Title: Pal2, Peptidyl-alpha-hydroxyglycine alpha-amidating lyase 2 in Drosophila melanogaster [Q9W1L5]

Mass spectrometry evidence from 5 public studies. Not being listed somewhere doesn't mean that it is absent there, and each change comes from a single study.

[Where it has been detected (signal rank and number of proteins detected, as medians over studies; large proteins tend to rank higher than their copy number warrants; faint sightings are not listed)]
• head — #2000 of 5300 (3 studies, 1300 to 2100)
• prepupa — #4600 of 6900 (1 study)

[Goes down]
• P. entomophila infection (6 h) vs uninfected, in dissected guts of adult male Drosophila melanogaster: 1.6x (n=5)
• P. entomophila infection (16 h) vs uninfected, in dissected guts of adult male Drosophila melanogaster: 1.9x (n=5)
• P. entomophila infection (16 h) vs uninfected, in dissected guts of adult female Drosophila melanogaster: 2.8x (n=5)